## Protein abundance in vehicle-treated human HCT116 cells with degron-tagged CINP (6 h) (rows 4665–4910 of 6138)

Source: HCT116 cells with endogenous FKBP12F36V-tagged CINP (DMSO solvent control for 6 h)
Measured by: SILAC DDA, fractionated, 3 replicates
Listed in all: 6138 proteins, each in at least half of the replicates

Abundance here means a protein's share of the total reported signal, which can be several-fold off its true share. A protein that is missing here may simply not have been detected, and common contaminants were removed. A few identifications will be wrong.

rank,symbol,protein_name,share (ppm),found_in
4665,ARID1B,AT-rich interactive domain-containing protein 1B,9.3,3/3
4666,PGGT1B,Geranylgeranyl transferase type-1 subunit beta,9.3,3/3
4667,ARRB2,Beta-arrestin-2,9.3,2/3
4668,KIF1C,Kinesin-like protein KIF1C,9.3,2/3
4669,PLEKHA5,Pleckstrin homology domain-containing family A member 5,9.3,2/3
4670,GMEB1,Glucocorticoid modulatory element-binding protein 1,9.3,3/3
4671,MYO19,Unconventional myosin-XIX,9.3,2/3
4672,CENPC,Centromere protein C,9.3,2/3
4673,RANBP6,Ran-binding protein 6,9.3,3/3
4674,ZYG11B,Protein zyg-11 homolog B,9.3,3/3
4675,RSBN1,Lysine-specific demethylase 9,9.3,3/3
4676,CDC23,Cell division cycle protein 23 homolog,9.3,3/3
4677,ESPL1,Separin,9.3,2/3
4678,CMTM7,CKLF-like MARVEL transmembrane domain-containing protein 7,9.3,3/3
4679,RASA1,Ras GTPase-activating protein 1,9.3,3/3
4680,RIOK3,Serine/threonine-protein kinase RIO3,9.3,2/3
4681,FHL1,Four and a half LIM domains protein 1,9.2,2/3
4682,FAM241A,Uncharacterized protein FAM241A,9.2,2/3
4683,CCNH,Cyclin-H,9.2,3/3
4684,LENG8,Leukocyte receptor cluster member 8,9.2,2/3
4685,RAB3A,Ras-related protein Rab-3A,9.2,2/3
4686,TMEM97,Sigma intracellular receptor 2,9.2,2/3
4687,PTGES,Prostaglandin E synthase,9.2,2/3
4688,CYB5R2,NADH-cytochrome b5 reductase 2,9.2,2/3
4689,TOM1L2,TOM1-like protein 2,9.1,3/3
4690,SEL1L,Protein sel-1 homolog 1,9.1,2/3
4691,CEP85,Centrosomal protein of 85 kDa,9.1,2/3
4692,KIF5C,Kinesin heavy chain isoform 5C,9.1,3/3
4693,SULT2B1,Sulfotransferase 2B1,9.1,2/3
4694,PSMC3IP,Homologous-pairing protein 2 homolog,9.1,2/3
4695,AADAT,"Kynurenine/alpha-aminoadipate aminotransferase, mitochondrial",9.1,3/3
4696,PPP1R13B,Apoptosis-stimulating of p53 protein 1,9.1,2/3
4697,ABRAXAS1,BRCA1-A complex subunit Abraxas 1,9.1,2/3
4698,ESS2,Splicing factor ESS-2 homolog,9.1,2/3
4699,EXT2,Exostosin-2,9,3/3
4700,FAM83D,Protein FAM83D,9,3/3
4701,C2CD2,C2 domain-containing protein 2,9,3/3
4702,SH3BP5L,SH3 domain-binding protein 5-like,9,3/3
4703,ATPAF1,ATP synthase mitochondrial F1 complex assembly factor 1,9,2/3
4704,ZNF250,Zinc finger protein 250,9,3/3
4705,SMAD1,Mothers against decapentaplegic homolog 1,9,3/3
4706,PFKFB2,"6-phosphofructo-2-kinase/fructose-2,6-bisphosphatase 2",9,2/3
4707,PGM2L1,"Glucose 1,6-bisphosphate synthase",9,3/3
4708,RAD1,Cell cycle checkpoint protein RAD1,9,3/3
4709,MAPKAPK5,MAP kinase-activated protein kinase 5,9,2/3
4710,GNG7,Guanine nucleotide-binding protein G(I)/G(S)/G(O) subunit gamma-7,9,3/3
4711,SZRD1,SUZ RNA-binding domain-containing,8.9,2/3
4712,CIP2A,Protein CIP2A,8.9,2/3
4713,PRPF18,Pre-mRNA-splicing factor 18,8.9,2/3
4714,ZNF346,Zinc finger protein 346,8.9,2/3
4715,CBX2,Chromobox protein homolog 2,8.9,2/3
4716,SUOX,"Sulfite oxidase, mitochondrial",8.9,2/3
4717,ACSS2,"Acetyl-coenzyme A synthetase, cytoplasmic",8.9,2/3
4718,ADARB1,Double-stranded RNA-specific editase 1,8.9,2/3
4719,SLC9A6,Sodium/hydrogen exchanger 6,8.9,2/3
4720,ARL2BP,ADP-ribosylation factor-like protein 2-binding protein,8.9,3/3
4721,C11orf54,Ester hydrolase C11orf54,8.9,2/3
4722,KBTBD11,Kelch repeat and BTB domain-containing protein 11,8.9,3/3
4723,TRIO,Triple functional domain protein,8.9,3/3
4724,LRATD2,Protein LRATD2,8.9,2/3
4725,STARD7,"StAR-related lipid transfer protein 7, mitochondrial",8.8,2/3
4726,ACP2,Lysosomal acid phosphatase,8.8,3/3
4727,ATP11A,Phospholipid-transporting ATPase IH,8.8,2/3
4728,MIEN1,Migration and invasion enhancer 1,8.8,2/3
4729,SLC30A9,"Proton-coupled zinc antiporter SLC30A9, mitochondrial",8.8,2/3
4730,WASH3P/WASH2P/WASHC1,Putative WAS protein family homolog 3,8.8,2/3
4731,GLMN,Glomulin,8.8,3/3
4732,FBXO11,F-box only protein 11,8.7,2/3
4733,WDR6,tRNA (34-2'-O)-methyltransferase regulator WDR6,8.7,2/3
4734,PAAF1,Proteasomal ATPase-associated factor 1,8.7,3/3
4735,WRN,Bifunctional 3'-5' exonuclease/ATP-dependent helicase WRN,8.7,3/3
4736,GINS1,DNA replication complex GINS protein PSF1,8.7,2/3
4737,COG8,Conserved oligomeric Golgi complex subunit 8,8.7,2/3
4738,CRYL1,Lambda-crystallin homolog,8.7,3/3
4739,DAPK3,Death-associated protein kinase 3,8.7,3/3
4740,ZNFX1,NFX1-type zinc finger-containing protein 1,8.7,2/3
4741,RHPN2,Rhophilin-2,8.7,2/3
4742,GABPA,GA-binding protein alpha chain,8.7,3/3
4743,ZNF608,Zinc finger protein 608,8.7,2/3
4744,TRAPPC8,Trafficking protein particle complex subunit 8,8.7,3/3
4745,DGKA,Diacylglycerol kinase alpha,8.6,2/3
4746,BCAM,Basal cell adhesion molecule,8.6,2/3
4747,MXRA7,Matrix-remodeling-associated protein 7,8.6,2/3
4748,PREPL,Prolyl endopeptidase-like,8.6,3/3
4749,SRR,Serine racemase,8.6,3/3
4750,RRN3,RNA polymerase I-specific transcription initiation factor RRN3,8.6,3/3
4751,FGD4,"FYVE, RhoGEF and PH domain-containing protein 4",8.6,3/3
4752,CIZ1,Cip1-interacting zinc finger protein,8.6,2/3
4753,VPS37A,Vacuolar protein sorting-associated protein 37A,8.6,2/3
4754,TEX2,Testis-expressed protein 2,8.6,2/3
4755,GALT,Galactose-1-phosphate uridylyltransferase,8.5,2/3
4756,IFIT5,Interferon-induced protein with tetratricopeptide repeats 5,8.5,2/3
4757,TAF6L,TAF6-like RNA polymerase II p300/CBP-associated factor-associated factor 65 kDa subunit 6L,8.5,3/3
4758,MRPL51,Large ribosomal subunit protein mL51,8.5,3/3
4759,FADD,FAS-associated death domain protein,8.5,2/3
4760,UVSSA,UV-stimulated scaffold protein A,8.5,3/3
4761,AAGAB,Alpha- and gamma-adaptin-binding protein p34,8.5,2/3
4762,SIAE,Sialate O-acetylesterase,8.5,2/3
4763,PABIR2,PABIR family member 2,8.5,2/3
4764,NDC80,Kinetochore protein NDC80 homolog,8.4,2/3
4765,PRKCI,Protein kinase C iota type,8.4,2/3
4766,MTCL1,Microtubule cross-linking factor 1,8.4,3/3
4767,EFR3A,Protein EFR3 homolog A,8.4,3/3
4768,CDC34,Ubiquitin-conjugating enzyme E2 R1,8.4,2/3
4769,NOPCHAP1,NOP protein chaperone 1,8.4,3/3
4770,COL6A2,Collagen alpha-2(VI) chain,8.4,2/3
4771,STBD1,Starch-binding domain-containing protein 1,8.4,2/3
4772,TMBIM6,Bax inhibitor 1,8.4,2/3
4773,PTAR1,Protein prenyltransferase alpha subunit repeat-containing protein 1,8.4,3/3
4774,ISCA1,"Iron-sulfur cluster assembly 1 homolog, mitochondrial",8.4,2/3
4775,ATPAF2,ATP synthase mitochondrial F1 complex assembly factor 2,8.4,2/3
4776,PPP1R12B,Protein phosphatase 1 regulatory subunit 12B,8.4,2/3
4777,RFT1,Man(5)GlcNAc(2)-PP-dolichol translocation protein RFT1,8.4,3/3
4778,TIA1,Cytotoxic granule associated RNA binding protein TIA1,8.4,3/3
4779,SMG6,Telomerase-binding protein EST1A,8.4,3/3
4780,DCTD,Deoxycytidylate deaminase,8.4,2/3
4781,ANAPC16,Anaphase-promoting complex subunit 16,8.4,3/3
4782,VMA22,Vacuolar ATPase assembly protein VMA22,8.4,2/3
4783,PIK3CB,"Phosphatidylinositol 4,5-bisphosphate 3-kinase catalytic subunit beta isoform",8.3,3/3
4784,HLA-E,"HLA class I histocompatibility antigen, alpha chain E",8.3,3/3
4785,MED26,Mediator of RNA polymerase II transcription subunit 26,8.3,3/3
4786,PLEKHF2,Pleckstrin homology domain-containing family F member 2,8.3,3/3
4787,TAF7,Transcription initiation factor TFIID subunit 7,8.3,3/3
4788,SCRN2,Secernin-2,8.3,2/3
4789,RALGAPB,Ral GTPase-activating protein subunit beta,8.3,3/3
4790,CASZ1,Zinc finger protein castor homolog 1,8.2,2/3
4791,RELL1,RELT-like protein 1,8.2,3/3
4792,TBC1D10A,TBC1 domain family member 10A,8.2,2/3
4793,SPAG1,Sperm-associated antigen 1,8.2,3/3
4794,ZNF668,Zinc finger protein 668,8.2,2/3
4795,ALKBH2,DNA oxidative demethylase ALKBH2,8.2,2/3
4796,MAZ,Myc-associated zinc finger protein,8.2,2/3
4797,ZCCHC17,Zinc finger CCHC domain-containing protein 17,8.2,2/3
4798,MICAL3,[F-actin]-monooxygenase MICAL3,8.1,3/3
4799,NT5E,5'-nucleotidase,8.1,2/3
4800,CARS,,8.1,2/3
4801,ANAPC4,Anaphase-promoting complex subunit 4,8.1,3/3
4802,NFATC2IP,NFATC2-interacting protein,8.1,2/3
4803,NCAPD3,Condensin-2 complex subunit D3,8.1,3/3
4804,SOX9,Transcription factor SOX-9,8.1,2/3
4805,SPAG7,Sperm-associated antigen 7,8.1,2/3
4806,TXNRD3,Thioredoxin reductase 3,8.1,2/3
4807,TAF1C,TATA box-binding protein-associated factor RNA polymerase I subunit C,8.1,3/3
4808,IP6K1,Inositol hexakisphosphate kinase 1,8.1,2/3
4809,MRM2,"rRNA methyltransferase 2, mitochondrial",8.1,3/3
4810,HSPA2,Heat shock-related 70 kDa protein 2,8.1,2/3
4811,USP34,Ubiquitin carboxyl-terminal hydrolase 34,8.1,3/3
4812,TNFRSF10B,Tumor necrosis factor receptor superfamily member 10B,8.1,2/3
4813,HAUS3,HAUS augmin-like complex subunit 3,8,2/3
4814,RFX5,DNA-binding protein RFX5,8,3/3
4815,WRAP73,WD repeat-containing protein WRAP73,8,3/3
4816,RTN4RL2,Reticulon-4 receptor-like 2,8,2/3
4817,GTF2A1,Transcription initiation factor IIA subunit 1,8,2/3
4818,USP16,Ubiquitin carboxyl-terminal hydrolase 16,8,2/3
4819,BRAP,BRCA1-associated protein,8,3/3
4820,MLLT1,Protein ENL,8,2/3
4821,DNAJB14,DnaJ homolog subfamily B member 14,8,2/3
4822,MRPL33,Large ribosomal subunit protein bL33m,8,2/3
4823,PHF10,PHD finger protein 10,8,3/3
4824,DUS1L,tRNA-dihydrouridine(16/17) synthase [NAD(P)(+)]-like,8,2/3
4825,NEURL4,Neuralized-like protein 4,8,2/3
4826,UBAP1,Ubiquitin-associated protein 1,8,2/3
4827,FBXO3,F-box only protein 3,7.9,2/3
4828,TBC1D2,TBC1 domain family member 2A,7.9,2/3
4829,STXBP6,Syntaxin-binding protein 6,7.9,2/3
4830,BAD,Bcl2-associated agonist of cell death,7.9,2/3
4831,EPHB4,Ephrin type-B receptor 4,7.9,2/3
4832,COG6,Conserved oligomeric Golgi complex subunit 6,7.9,2/3
4833,MAFF,Transcription factor MafF,7.9,2/3
4834,GNPAT,Dihydroxyacetone phosphate acyltransferase,7.9,2/3
4835,UCKL1,Uridine-cytidine kinase-like 1,7.9,2/3
4836,ACBD6,Acyl-CoA-binding domain-containing protein 6,7.9,2/3
4837,ZNF7,Zinc finger protein 7,7.9,3/3
4838,FAM177A1,Protein FAM177A1,7.9,2/3
4839,TRIM27,Zinc finger protein RFP,7.9,2/3
4840,MAN1B1,"Endoplasmic reticulum mannosyl-oligosaccharide 1,2-alpha-mannosidase",7.9,3/3
4841,TOM1L1,TOM1-like protein 1,7.8,2/3
4842,COMMD2,COMM domain-containing protein 2,7.8,2/3
4843,LONP2,"Lon protease homolog 2, peroxisomal",7.8,3/3
4844,ERG28,Ergosterol biosynthetic protein 28 homolog,7.8,2/3
4845,MT-ND2,NADH-ubiquinone oxidoreductase chain 2,7.8,3/3
4846,XIAP,E3 ubiquitin-protein ligase XIAP,7.8,2/3
4847,ACAA2,"3-ketoacyl-CoA thiolase, mitochondrial",7.8,3/3
4848,BRI3BP,BRI3-binding protein,7.8,2/3
4849,BRMS1,Breast cancer metastasis-suppressor 1,7.8,2/3
4850,MTFR1L,Mitochondrial fission regulator 1-like,7.7,2/3
4851,TCIRG1,V-type proton ATPase 116 kDa subunit a 3,7.7,2/3
4852,TRIM2,Tripartite motif-containing protein 2,7.7,2/3
4853,CPPED1,Serine/threonine-protein phosphatase CPPED1,7.7,2/3
4854,PPP4R3B,Serine/threonine-protein phosphatase 4 regulatory subunit 3B,7.7,2/3
4855,SHCBP1,SHC SH2 domain-binding protein 1,7.7,2/3
4856,PPM1F,Protein phosphatase 1F,7.7,2/3
4857,VSIR,V-type immunoglobulin domain-containing suppressor of T-cell activation,7.7,3/3
4858,CDR2L,Cerebellar degeneration-related protein 2-like,7.7,2/3
4859,DVL1/DVL1P1,Segment polarity protein dishevelled homolog DVL-1,7.7,2/3
4860,SEPTIN3,Neuronal-specific septin-3,7.7,2/3
4861,MCRIP2,MAPK regulated corepressor interacting protein 2,7.7,2/3
4862,NPW,Neuropeptide W,7.7,2/3
4863,RASAL1,RasGAP-activating-like protein 1,7.7,3/3
4864,PNISR,Arginine/serine-rich protein PNISR,7.7,3/3
4865,FCF1,rRNA-processing protein FCF1 homolog,7.7,3/3
4866,PARD3,Partitioning defective 3 homolog,7.6,2/3
4867,ATG7,Ubiquitin-like modifier-activating enzyme ATG7,7.6,2/3
4868,COMMD10,COMM domain-containing protein 10,7.6,2/3
4869,RABGEF1,Rab5 GDP/GTP exchange factor,7.6,2/3
4870,F3,Tissue factor,7.6,2/3
4871,RAD17,Cell cycle checkpoint protein RAD17,7.6,2/3
4872,MARCHF6,E3 ubiquitin-protein ligase MARCHF6,7.6,2/3
4873,CKS1B,Cyclin-dependent kinases regulatory subunit 1,7.6,2/3
4874,MYL9,Myosin regulatory light polypeptide 9,7.6,3/3
4875,IFT56,Intraflagellar transport protein 56,7.6,2/3
4876,MTFR2,Mitochondrial fission regulator 2,7.6,2/3
4877,DYRK1A,Dual specificity tyrosine-phosphorylation-regulated kinase 1A,7.6,2/3
4878,TCAF1,TRPM8 channel-associated factor 1,7.6,2/3
4879,PDK3,"[Pyruvate dehydrogenase (acetyl-transferring)] kinase isozyme 3, mitochondrial",7.5,2/3
4880,PIKFYVE,1-phosphatidylinositol 3-phosphate 5-kinase,7.5,3/3
4881,TIMM23,Mitochondrial import inner membrane translocase subunit Tim23,7.5,2/3
4882,TJAP1,Tight junction-associated protein 1,7.5,2/3
4883,KHDRBS3,"KH domain-containing, RNA-binding, signal transduction-associated protein 3",7.5,2/3
4884,C3orf38,Uncharacterized protein C3orf38,7.5,3/3
4885,CASKIN2,Caskin-2,7.5,2/3
4886,ELOVL1,Very long chain fatty acid elongase 1,7.5,2/3
4887,KMT2B,Histone-lysine N-methyltransferase 2B,7.5,2/3
4888,NUDT16L1,Tudor-interacting repair regulator protein,7.5,3/3
4889,RAB4A,Ras-related protein Rab-4A,7.5,2/3
4890,HMGCR,3-hydroxy-3-methylglutaryl-coenzyme A reductase,7.5,2/3
4891,CEP89,Centrosomal protein of 89 kDa,7.5,2/3
4892,RNASEH2A,Ribonuclease H2 subunit A,7.5,2/3
4893,MAGED1,Melanoma-associated antigen D1,7.5,2/3
4894,TAPBP,Tapasin,7.5,2/3
4895,FMNL2,Formin-like protein 2,7.5,2/3
4896,B3GAT3,Galactosylgalactosylxylosylprotein 3-beta-glucuronosyltransferase 3,7.5,2/3
4897,GLDC,"Glycine dehydrogenase (decarboxylating), mitochondrial",7.4,3/3
4898,NRAS,GTPase NRas,7.4,3/3
4899,KIF1B,Kinesin-like protein KIF1B,7.4,2/3
4900,HYCC1,Hyccin,7.4,3/3
4901,EMC3,ER membrane protein complex subunit 3,7.4,3/3
4902,LMF2,Lipase maturation factor 2,7.4,3/3
4903,TMED8,Protein TMED8,7.4,2/3
4904,SS18,Protein SSXT,7.4,3/3
4905,SELENOS,Selenoprotein S,7.4,2/3
4906,CAMK1D,Calcium/calmodulin-dependent protein kinase type 1D,7.4,3/3
4907,GPN1,GPN-loop GTPase 1,7.4,2/3
4908,SMURF2,E3 ubiquitin-protein ligase SMURF2,7.4,2/3
4909,WDR76,WD repeat-containing protein 76,7.4,2/3
4910,RBPMS2,RNA-binding protein with multiple splicing 2,7.4,3/3